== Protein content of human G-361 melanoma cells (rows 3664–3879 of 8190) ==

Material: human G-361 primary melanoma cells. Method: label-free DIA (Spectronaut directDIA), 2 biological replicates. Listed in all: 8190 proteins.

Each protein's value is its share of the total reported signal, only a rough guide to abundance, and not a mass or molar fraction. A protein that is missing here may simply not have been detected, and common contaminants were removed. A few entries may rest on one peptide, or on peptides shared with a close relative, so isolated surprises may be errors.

TAX1BP1, Tax1-binding protein 1 | 32 ppm
GLMN, Glomulin | 32 ppm
DUSP4, Dual specificity protein phosphatase 4 | 32 ppm
NUDT4B, Diphosphoinositol polyphosphate phosphohydrolase NUDT4B | 32 ppm
PMS2, Mismatch repair endonuclease PMS2 | 32 ppm
RPRD2, Regulation of nuclear pre-mRNA domain-containing protein 2 | 32 ppm
PATL1, Protein PAT1 homolog 1 | 32 ppm
USP11, Ubiquitin carboxyl-terminal hydrolase 11 | 32 ppm
PLCG1, 1-phosphatidylinositol 4,5-bisphosphate phosphodiesterase gamma-1 | 32 ppm
SDCBP2, Syntenin-2 | 32 ppm
DHX29, ATP-dependent RNA helicase DHX29 | 32 ppm
ELP2, Elongator complex protein 2 | 32 ppm
GTF2H1, General transcription factor IIH subunit 1 | 32 ppm
CAV2, Caveolin-2 | 32 ppm
DHCR24, Delta(24)-sterol reductase | 32 ppm
C8orf33, UPF0488 protein C8orf33 | 32 ppm
SPECC1L, Cytospin-A | 32 ppm
NDC1, Nucleoporin NDC1 | 32 ppm
KDSR, 3-ketodihydrosphingosine reductase | 32 ppm
AFG2A, ATPase family gene 2 protein homolog A | 32 ppm
PPT1, Palmitoyl-protein thioesterase 1 | 32 ppm
RNASEH2C, Ribonuclease H2 subunit C | 32 ppm
MAPDA, N6-Methyl-AMP deaminase | 32 ppm
NRBF2, Nuclear receptor-binding factor 2 | 32 ppm
REPS1, RalBP1-associated Eps domain-containing protein 1 | 32 ppm
ARRB1, Beta-arrestin-1 | 32 ppm
KCMF1, E3 ubiquitin-protein ligase KCMF1 | 32 ppm
GK, Glycerol kinase | 32 ppm
DUS3L, tRNA-dihydrouridine(47) synthase [NAD(P)(+)]-like | 32 ppm
TOP2A, DNA topoisomerase 2-alpha | 32 ppm
BORCS5, BLOC-1-related complex subunit 5 | 32 ppm
BCL7C, B-cell CLL/lymphoma 7 protein family member C | 32 ppm
PCBD1, Pterin-4-alpha-carbinolamine dehydratase | 32 ppm
MORF4L2, Mortality factor 4-like protein 2 | 32 ppm
WDR70, WD repeat-containing protein 70 | 31 ppm
ERF, ETS domain-containing transcription factor ERF | 31 ppm
ATAD1, Outer mitochondrial transmembrane helix translocase | 31 ppm
SLC39A1, Zinc transporter ZIP1 | 31 ppm
EXOC5, Exocyst complex component 5 | 31 ppm
IL1RAP, Interleukin-1 receptor accessory protein | 31 ppm
SEC11C, Signal peptidase complex catalytic subunit SEC11C | 31 ppm
AAR2, Protein AAR2 homolog | 31 ppm
SCAF1, Splicing factor, arginine/serine-rich 19 | 31 ppm
PDLIM2, PDZ and LIM domain protein 2 | 31 ppm
HSPBP1, Hsp70-binding protein 1 | 31 ppm
SPAG6, Sperm-associated antigen 6 | 31 ppm
ENDOD1, Endonuclease domain-containing 1 protein | 31 ppm
DHX38, Pre-mRNA-splicing factor ATP-dependent RNA helicase PRP16 | 31 ppm
CHMP6, Charged multivesicular body protein 6 | 31 ppm
ORC3, Origin recognition complex subunit 3 | 31 ppm
HSD17B8, (3R)-3-hydroxyacyl-CoA dehydrogenase | 31 ppm
PARL, Presenilin-associated rhomboid-like protein, mitochondrial | 31 ppm
SLC25A25, Mitochondrial adenyl nucleotide antiporter SLC25A25 | 31 ppm
WDR48, WD repeat-containing protein 48 | 31 ppm
KIAA2013, Uncharacterized protein KIAA2013 | 31 ppm
TMEM205, Transmembrane protein 205 | 31 ppm
CTSH, Pro-cathepsin H | 31 ppm
ANKS1A, Ankyrin repeat and SAM domain-containing protein 1A | 31 ppm
GTF3C1, General transcription factor 3C polypeptide 1 | 31 ppm
MLST8, Target of rapamycin complex subunit LST8 | 31 ppm
TMEM230, Transmembrane protein 230 | 31 ppm
GFM2, Ribosome-releasing factor 2, mitochondrial | 31 ppm
GMEB2, Glucocorticoid modulatory element-binding protein 2 | 31 ppm
PRUNE2, Protein prune homolog 2 | 31 ppm
SPG7, Mitochondrial inner membrane m-AAA protease component paraplegin | 31 ppm
TJP1, Tight junction protein 1 | 31 ppm
TRUB1, Pseudouridylate synthase TRUB1 | 31 ppm
ARHGEF11, Rho guanine nucleotide exchange factor 11 | 31 ppm
RBM27, RNA-binding protein 27 | 31 ppm
UBAC1, Ubiquitin-associated domain-containing protein 1 | 31 ppm
VPS13C, Intermembrane lipid transfer protein VPS13C | 31 ppm
ISG15, Ubiquitin-like protein ISG15 | 31 ppm
EGFR, Epidermal growth factor receptor | 31 ppm
RBM33, RNA-binding protein 33 | 31 ppm
USP47, Ubiquitin carboxyl-terminal hydrolase 47 | 31 ppm
BNIP2, BCL2/adenovirus E1B 19 kDa protein-interacting protein 2 | 31 ppm
C11orf54, Ester hydrolase C11orf54 | 31 ppm
URB1, Nucleolar pre-ribosomal-associated protein 1 | 31 ppm
GTF2H2/GTF2H2C, General transcription factor IIH subunit 2 | 31 ppm
NELFA, Negative elongation factor A | 31 ppm
SAMD4B, Protein Smaug homolog 2 | 31 ppm
PRXL2B, Prostamide/prostaglandin F synthase | 31 ppm
MINDY3, Ubiquitin carboxyl-terminal hydrolase MINDY-3 | 31 ppm
C12orf57, Protein C10 | 31 ppm
TBK1, Serine/threonine-protein kinase TBK1 | 31 ppm
MECR, Enoyl-[acyl-carrier-protein] reductase, mitochondrial | 31 ppm
USP6NL, USP6 N-terminal-like protein | 31 ppm
ACYP1, Acylphosphatase-1 | 31 ppm
SLAIN2, SLAIN motif-containing protein 2 | 30 ppm
MAGED1, Melanoma-associated antigen D1 | 30 ppm
PSMG3, Proteasome assembly chaperone 3 | 30 ppm
DNAJA4, DnaJ homolog subfamily A member 4 | 30 ppm
CCDC6, Coiled-coil domain-containing protein 6 | 30 ppm
NFKB2, Nuclear factor NF-kappa-B p100 subunit | 30 ppm
RNASEH2A, Ribonuclease H2 subunit A | 30 ppm
ERG28, Ergosterol biosynthetic protein 28 homolog | 30 ppm
BRK1, Protein BRICK1 | 30 ppm
EMC10, ER membrane protein complex subunit 10 | 30 ppm
TSEN15, tRNA-splicing endonuclease subunit Sen15 | 30 ppm
SLC39A3, Zinc transporter ZIP3 | 30 ppm
CYBA, Cytochrome b-245 light chain | 30 ppm
TMEM123, Porimin | 30 ppm
NFIC, Nuclear factor 1 C-type | 30 ppm
CBL, E3 ubiquitin-protein ligase CBL | 30 ppm
APPL2, DCC-interacting protein 13-beta | 30 ppm
TTC12, Tetratricopeptide repeat protein 12 | 30 ppm
MPP2, MAGUK p55 subfamily member 2 | 30 ppm
HECTD3, E3 ubiquitin-protein ligase HECTD3 | 30 ppm
MAPK9, Mitogen-activated protein kinase 9 | 30 ppm
STAT6, Signal transducer and activator of transcription 6 | 30 ppm
CASP1, Caspase-1 | 30 ppm
GPAA1, GPI-anchor transamidase component GPAA1 | 30 ppm
DCP1A, mRNA-decapping enzyme 1A | 30 ppm
GTF2H4, General transcription factor IIH subunit 4 | 30 ppm
PSEN1, Presenilin-1 | 30 ppm
TSR2, Pre-rRNA-processing protein TSR2 homolog | 30 ppm
FAM91A1, Protein FAM91A1 | 30 ppm
SAMD9, Sterile alpha motif domain-containing protein 9 | 30 ppm
RPP38, Ribonuclease P protein subunit p38 | 30 ppm
SLC26A2, Sulfate transporter | 30 ppm
CNOT3, CCR4-NOT transcription complex subunit 3 | 30 ppm
OSBPL8, Oxysterol-binding protein-related protein 8 | 30 ppm
UBL3, Ubiquitin-like protein 3 | 30 ppm
STX10, Syntaxin-10 | 30 ppm
HIKESHI, Protein Hikeshi | 30 ppm
TBC1D8B, TBC1 domain family member 8B | 30 ppm
THEM4, Acyl-coenzyme A thioesterase THEM4 | 30 ppm
TRIM33, E3 ubiquitin-protein ligase TRIM33 | 30 ppm
C2orf49, Ashwin | 30 ppm
ZNF638, Zinc finger protein 638 | 30 ppm
PDF, Peptide deformylase, mitochondrial | 30 ppm
BCAP29, B-cell receptor-associated protein 29 | 30 ppm
DST, Dystonin | 30 ppm
RBCK1, RanBP-type and C3HC4-type zinc finger-containing protein 1 | 30 ppm
ABHD12, Lysophosphatidylserine lipase ABHD12 | 30 ppm
PROCR, Endothelial protein C receptor | 30 ppm
SDHD, Succinate dehydrogenase [ubiquinone] cytochrome b small subunit, mitochondrial | 30 ppm
PEX3, Peroxisomal biogenesis factor 3 | 30 ppm
NT5DC3, 5'-nucleotidase domain-containing protein 3 | 30 ppm
PKN2, Serine/threonine-protein kinase N2 | 30 ppm
GOLM2, Protein GOLM2 | 30 ppm
RSF1, Remodeling and spacing factor 1 | 30 ppm
DIAPH2, Protein diaphanous homolog 2 | 30 ppm
LRCH4, Leucine-rich repeat and calponin homology domain-containing protein 4 | 30 ppm
TBC1D9B, TBC1 domain family member 9B | 30 ppm
CHMP7, Charged multivesicular body protein 7 | 30 ppm
FN3K, Fructosamine-3-kinase | 30 ppm
FCF1, rRNA-processing protein FCF1 homolog | 29 ppm
PPIL4, Peptidyl-prolyl cis-trans isomerase-like 4 | 29 ppm
KIF21B, Kinesin-like protein KIF21B | 29 ppm
PIN4, Peptidyl-prolyl cis-trans isomerase NIMA-interacting 4 | 29 ppm
SCD, Stearoyl-CoA desaturase | 29 ppm
OXNAD1, Oxidoreductase NAD-binding domain-containing protein 1 | 29 ppm
KDM3B, Lysine-specific demethylase 3B | 29 ppm
ZNHIT2, Zinc finger HIT domain-containing protein 2 | 29 ppm
RIOK1, Serine/threonine-protein kinase RIO1 | 29 ppm
AK6, Adenylate kinase isoenzyme 6 | 29 ppm
GNPDA2, Glucosamine-6-phosphate deaminase 2 | 29 ppm
CDC42BPB, Serine/threonine-protein kinase MRCK beta | 29 ppm
NUP42, Nucleoporin NUP42 | 29 ppm
ZMYND8, MYND-type zinc finger-containing chromatin reader ZMYND8 | 29 ppm
P4HA2, Prolyl 4-hydroxylase subunit alpha-2 | 29 ppm
SEC63, Translocation protein SEC63 homolog | 29 ppm
NSMCE3, Non-structural maintenance of chromosomes element 3 homolog | 29 ppm
VAV2, Guanine nucleotide exchange factor VAV2 | 29 ppm
KHNYN, Protein KHNYN | 29 ppm
CBX8, Chromobox protein homolog 8 | 29 ppm
IREB2, Iron-responsive element-binding protein 2 | 29 ppm
ALG1, Chitobiosyldiphosphodolichol beta-mannosyltransferase | 29 ppm
CAB39, Calcium-binding protein 39 | 29 ppm
MPDU1, Mannose-P-dolichol utilization defect 1 protein | 29 ppm
COMMD6, COMM domain-containing protein 6 | 29 ppm
MED27, Mediator of RNA polymerase II transcription subunit 27 | 29 ppm
NFATC2IP, NFATC2-interacting protein | 29 ppm
BOLA1, BolA-like protein 1 | 29 ppm
PET100, Protein PET100 homolog, mitochondrial | 29 ppm
TEX264, Testis-expressed protein 264 | 29 ppm
MRTFB, Myocardin-related transcription factor B | 29 ppm
TRADD, Tumor necrosis factor receptor type 1-associated DEATH domain protein | 29 ppm
SCRN1, Secernin-1 | 29 ppm
SLC31A1, High affinity copper uptake protein 1 | 29 ppm
MACROH2A2, Core histone macro-H2A.2 | 29 ppm
NBN, Nibrin | 29 ppm
ZFAND6, AN1-type zinc finger protein 6 | 29 ppm
PLPP2, Phospholipid phosphatase 2 | 29 ppm
TJP2, Tight junction protein 2 | 29 ppm
PANK4, 4'-phosphopantetheine phosphatase | 29 ppm
CMC4, Cx9C motif-containing protein 4 | 29 ppm
FKBP5, Peptidyl-prolyl cis-trans isomerase FKBP5 | 29 ppm
RBM15B, Putative RNA-binding protein 15B | 29 ppm
TMEM237, Transmembrane protein 237 | 29 ppm
INTS5, Integrator complex subunit 5 | 29 ppm
CNOT2, CCR4-NOT transcription complex subunit 2 | 29 ppm
NCEH1, Neutral cholesterol ester hydrolase 1 | 29 ppm
COQ7, NADPH-dependent 3-demethoxyubiquinone 3-hydroxylase, mitochondrial | 29 ppm
TAX1BP3, Tax1-binding protein 3 | 29 ppm
DDX49, Probable ATP-dependent RNA helicase DDX49 | 29 ppm
CDKN1A, Cyclin-dependent kinase inhibitor 1 | 29 ppm
MX1, Interferon-induced GTP-binding protein Mx1 | 29 ppm
GNG5, Guanine nucleotide-binding protein G(I)/G(S)/G(O) subunit gamma-5 | 29 ppm
UBAP2, Ubiquitin-associated protein 2 | 29 ppm
METTL2B, tRNA N(3)-cytidine methyltransferase METTL2B | 29 ppm
HRAS, GTPase HRas | 29 ppm
ZCCHC17, Zinc finger CCHC domain-containing protein 17 | 29 ppm
FRG1, Protein FRG1 | 29 ppm
NCBP3, Nuclear cap-binding protein subunit 3 | 29 ppm
VMA22, Vacuolar ATPase assembly protein VMA22 | 29 ppm
RAB12, Ras-related protein Rab-12 | 29 ppm
GGCX, Vitamin K-dependent gamma-carboxylase | 29 ppm
CENPB, Major centromere autoantigen B | 29 ppm
ATL3, Atlastin-3 | 29 ppm
USP4, Ubiquitin carboxyl-terminal hydrolase 4 | 29 ppm
GPN1, GPN-loop GTPase 1 | 29 ppm
KTI12, Protein KTI12 homolog | 29 ppm
MFGE8, Lactadherin | 29 ppm
AUP1, Lipid droplet-regulating VLDL assembly factor AUP1 | 29 ppm